Title: Protein cargo of extracellular vesicles from Lactiplantibacillus plantarum PCM 2675

Lactiplantibacillus plantarum is a lactic acid bacterium found in fermented foods and in the gut, and is widely used as a probiotic. Cells of strain PCM 2675 were grown on MRS agar, lifted off the plates into buffered saline, and the vesicles they released were separated from the cells by low-speed centrifugation, 0.22 µm filtration and ultracentrifugation. The vesicle proteins were then digested and identified by shotgun LC-MS/MS. Gram-positive bacteria must pass vesicles through a thick peptidoglycan wall, and wall-degrading enzymes are thought to help them do so.

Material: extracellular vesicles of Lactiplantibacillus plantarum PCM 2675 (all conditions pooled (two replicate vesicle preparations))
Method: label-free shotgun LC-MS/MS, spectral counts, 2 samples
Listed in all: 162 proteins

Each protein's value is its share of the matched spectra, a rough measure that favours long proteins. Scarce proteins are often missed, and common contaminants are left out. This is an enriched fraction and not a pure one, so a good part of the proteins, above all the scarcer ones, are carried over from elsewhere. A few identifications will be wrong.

JH395_04225 (SH3 domain-containing protein): 7.6%; JH395_08310 (KxYKxGKxW signal peptide domain-containing protein): 5.1%; Lp19_1202 (Lysozyme): 4.3%; LPJSA22_03060 (Gamma-D-glutamyl-meso-diaminopimelate peptidase): 3.7%; JH395_02780 (LysM peptidoglycan-binding domain-containing protein): 2.4%; gap (Glyceraldehyde-3-phosphate dehydrogenase): 2.2%; Nizo2260_0462 (Multimodular transpeptidase-transglycosylase): 2.2%; tuf (Elongation factor Tu): 1.8%; JH395_10525 (L,D-transpeptidase family protein): 1.8%; JH395_03215 (YhgE/Pip family protein): 1.8%; JH395_11365 (LPXTG cell wall anchor domain-containing protein): 1.7%; ldhD (D-2-hydroxyacid dehydrogenase): 1.6%; NAB2_0902 (Aggregation promoting factor): 1.6%; groL (Chaperonin GroEL): 1.5%; JH395_04555 (FAD-dependent oxidoreductase): 1.4%; groES (Co-chaperonin GroES): 1.4%; NAB2_0996 (Phage lysin glycosyl hydrolase family 25): 1.3%; JH395_07365 (DNA-binding protein HU): 1.3%; C6Y08_08000 (LysM domain-containing protein): 1.3%; NAB2_2193 (Acyltransferase): 1.2%; tpi (Triosephosphate isomerase): 1.2%; JH395_07615 (Lipoprotein): 1.1%; chd9 (DNA helicase): 1.1%; JH395_12475 (Matrixin family metalloprotease): 1%; JH395_11075 (Cell envelope-associated transcriptionalattenuator LytR-CpsA-Psr subfamily F2): 1%; JH395_03545 (Extracellular protein): 1%.
JH395_10780 (FMN-binding protein): 0.96%; pgk (Phosphoglycerate kinase): 0.93%; JH395_00555 (Hsp20/alpha crystallin family protein): 0.92%; JH395_13860 (Aldo/keto reductase): 0.88%; degP (Peptidase Do): 0.88%; prsA (Foldase protein PrsA): 0.81%; fba (Class II fructose-1,6-bisphosphate aldolase): 0.81%; Nizo2260_1115 (Oligopeptide ABC transporter periplasmicoligopeptide-binding protein OppA): 0.77%; LPJSA22_02906 (ABC-type amino acid transport/signaltransduction system periplasmic component/domain): 0.76%; JH395_06210 (LysM peptidoglycan-binding domain-containing protein): 0.75%; JH395_08080 (Lytic polysaccharide monooxygenase): 0.75%; Lp19_1055 (Maltose/maltodextrin ABC transporter substratebinding periplasmic protein MalE): 0.72%; JH395_10100 (Oligopeptide-binding protein OppA): 0.69%; LPJSA22_01176 (Glutathione-disulfide reductase): 0.67%; rplK (Large ribosomal subunit protein uL11): 0.67%; ppaC (Probable manganese-dependent inorganic pyrophosphatase): 0.64%; LPJSA22_02266 (DUF5067 domain-containing protein): 0.64%; Lp19_2316 (Acyltransferase family): 0.62%; RI555_07500 (Phage major capsid protein): 0.62%; rplL (Large ribosomal subunit protein bL12): 0.61%; ldhL (L-lactate dehydrogenase): 0.61%; JH395_02525 (Extracellular protein): 0.6%; D6U17_08400 (Cell wall hydrolase): 0.56%; LPJSA22_03050 (Extracellular protein): 0.55%; Lp19_3053 (Mucus-binding protein): 0.55%; eno (Enolase): 0.55%.
JH395_10775 (FAD:protein FMN transferase): 0.5%; LPJSA22_00590 (Fructose permease IID component): 0.5%; atpA (ATP synthase subunit alpha): 0.5%; AVR83_12530 (Beta-lactamase family protein): 0.49%; JH395_03630 (Serine-rich adhesin for platelets): 0.49%; dnaK (Chaperone protein DnaK): 0.47%; JH395_05305 (Lipoprotein): 0.46%; JH395_13730 (Hsp20/alpha crystallin family protein): 0.43%; C6Y08_12325 (Gamma-D-glutamyl-meso-diaminopimelate peptidase): 0.43%; pgi (Glucose-6-phosphate isomerase): 0.42%; C6Y08_01595 (DNA starvation/stationary phase protection protein): 0.4%; rpsP (Small ribosomal subunit protein bS16): 0.39%; JH395_02275 (serine-type D-Ala-D-Ala carboxypeptidase): 0.38%; NAB2_2351 (Prophage Lp1 protein 66 lipoprotein): 0.38%; LPJSA22_01565 (N-acetylmuramoyl-L-alanine amidase): 0.38%; rpmC (Large ribosomal subunit protein uL29): 0.37%; pepV (Dipeptidase PepV): 0.34%; NAB2_3456 (Cell wall hydrolase): 0.34%; NAB2_0842 (DNA-entry nuclease): 0.34%; JH395_03535 (C39 family peptidase): 0.34%; JH395_04250 (Serine-rich adhesin for platelets): 0.32%; Lp19_1999 (YtxH domain-containing protein): 0.29%; LPJSA22_01495 (Peptidoglycan glycosyltransferase): 0.28%; rpsE (Small ribosomal subunit protein uS5): 0.26%; C6Y08_02785 (Cell surface protein): 0.26%; JH395_04125 (Uncharacterized protein): 0.26%.
Lp19_1555 (Cell surface hydrolase membrane-bound): 0.26%; frr (Ribosome-recycling factor): 0.26%; Nizo2260_1953 (Multimodular transpeptidase-transglycosylase): 0.25%; NAB2_0094 (D-alanyl-D-alanine carboxypeptidase): 0.24%; C6Y08_05065 (Stress response regulator gls24 homolog): 0.24%; gpmA (2,3-bisphosphoglycerate-dependent phosphoglycerate mutase): 0.24%; JH395_02885 (Matrixin family metalloprotease): 0.23%; rpmI (Large ribosomal subunit protein bL35): 0.23%; atpF (ATP synthase subunit b): 0.23%; rplO (Large ribosomal subunit protein uL15): 0.23%; rplP (Large ribosomal subunit protein uL16): 0.23%; JH395_01235 (MMPL family transporter): 0.23%; gpsB (Cell cycle protein GpsB): 0.23%; rpmA (Large ribosomal subunit protein bL27): 0.23%; C6Y08_00265 (LemA family protein): 0.23%; bglF (Protein-N(Pi)-phosphohistidine--sugar phosphotransferase): 0.23%; rpoC (DNA-directed RNA polymerase subunit beta'): 0.23%; Lp19_1343 (Transglycosylase): 0.22%; rplU (Large ribosomal subunit protein bL21): 0.21%; JH395_06525 (LapA family protein): 0.21%; Lp19_0885 (Signal peptidase I): 0.21%; JH395_03790 (Uncharacterized protein): 0.21%; D6U17_10805 (Amino acid ABC transporter ATP-binding protein): 0.21%; rplF (Large ribosomal subunit protein uL6): 0.2%; grpE (Protein GrpE): 0.2%; rpsL (Small ribosomal subunit protein uS12): 0.2%.
rplT (Large ribosomal subunit protein bL20): 0.2%; C6Y08_18150 (Universal stress protein): 0.2%; JH395_11530 (ABC transporter glutamine-binding protein GlnH): 0.2%; JH395_02505 (D-alanyl-D-alanine carboxypeptidase): 0.2%; ptsP (Phosphoenolpyruvate-protein phosphotransferase): 0.2%; JH395_10475 (Pheromone): 0.2%; Lp19_0789 (Uncharacterized protein): 0.19%; D6U17_12215 (Peptide ABC transporter substrate-binding protein): 0.19%; mltG (Endolytic murein transglycosylase): 0.18%; pyk (Pyruvate kinase): 0.18%; NAB2_0709 (Uncharacterized protein): 0.17%; NAB2_0245 (Aggregation promoting factor): 0.17%; rpsK (Small ribosomal subunit protein uS11): 0.17%; LPJSA22_01166 (Putative endopeptidase p60): 0.17%; gabD (NAD-dependent succinate-semialdehyde dehydrogenase): 0.17%; Lp19_2098 (DNA-entry nuclease): 0.17%; Lp19_0102 (Lipoprotein): 0.17%; tsf (Elongation factor Ts): 0.17%; rpsS (Small ribosomal subunit protein uS19): 0.17%; Nizo2260_1293 (MucBP domain-containing protein): 0.17%; rpsU (Small ribosomal subunit protein bS21): 0.15%; D6U17_16980 (Iron-sulfur cluster biosynthesis family protein): 0.15%; JH395_14870 (Extracellular protein): 0.15%; rplX (Large ribosomal subunit protein uL24): 0.15%; Nizo2260_1317 (Mobile element protein): 0.15%; LPJSA22_00857 (ABC transporter ATP-binding protein uup): 0.14%.
rplV (Large ribosomal subunit protein uL22): 0.14%; JH395_13125 (ErfK/YbiS/YcfS/YnhG family protein): 0.14%; nagB (Glucosamine-6-phosphate deaminase): 0.14%; JH395_08035 (CsbD family protein): 0.14%; JH395_05490 (Helix-turn-helix domain-containing protein): 0.14%; JH395_03165 (DUF2207 domain-containing protein): 0.14%; tig (Trigger factor): 0.14%; gloB (Hydroxyacylglutathione hydrolase): 0.12%; NAB2_1982 (Manganese ABC transporter periplasmic-bindingprotein SitA): 0.12%; RI555_14395 (Class A sortase): 0.12%; greA (Transcription elongation factor GreA): 0.12%; LPJSA22_02336 (Peptide ABC transporter substrate-binding protein): 0.12%; C6Y08_15905 (UPF0342 protein C6Y08_15905): 0.12%; NAB2_0388 (Extracellular protein): 0.12%; rplN (Large ribosomal subunit protein uL14): 0.12%; rplJ (Large ribosomal subunit protein uL10): 0.12%; rplW (Large ribosomal subunit protein uL23): 0.093%; JH395_08560 (Uncharacterized protein): 0.093%; fabI (Enoyl-[acyl-carrier-protein] reductase): 0.093%; luxS (S-ribosylhomocysteine lyase): 0.093%; Nizo2260_1515 (Cell shape-determining protein MreC): 0.093%; NAB2_2798 (Extracellular protein): 0.093%; NAB2_2121 (Stress response regulator gls24 homolog): 0.093%; rplC (Large ribosomal subunit protein uL3): 0.093%; LPJSA22_00145 (Putative oxidoreductase YdbC): 0.093%; Lp19_0031 (Aggregation promoting factor): 0.093%.
JH395_09695 (Extracellular protein membrane-anchored): 0.093%; JH395_02760 (Metal ABC transporter solute-binding protein): 0.093%; rplD (Large ribosomal subunit protein uL4): 0.093%; dltD (Protein DltD): 0.093%; rbsK (Ribokinase): 0.093%; C6Y08_06000 (PTS sugar transporter subunit IIB): 0.093%.

Much of the top of the list is peptidoglycan-acting or wall-binding proteins: an SH3-domain protein, lysozyme, a gamma-D-glutamyl-meso-diaminopimelate peptidase, several LysM-domain proteins, a transpeptidase-transglycosylase and an L,D-transpeptidase. This fits the idea that wall remodelling accompanies vesicle release. Cytoplasmic proteins such as glyceraldehyde-3-phosphate dehydrogenase, elongation factor Tu and GroEL are also prominent; they are common in bacterial vesicle preparations but may partly come from lysed cells. Identifications were matched against proteins annotated in several L. plantarum strains and the closely related L. pentosus, so the gene identifiers refer to different genomes.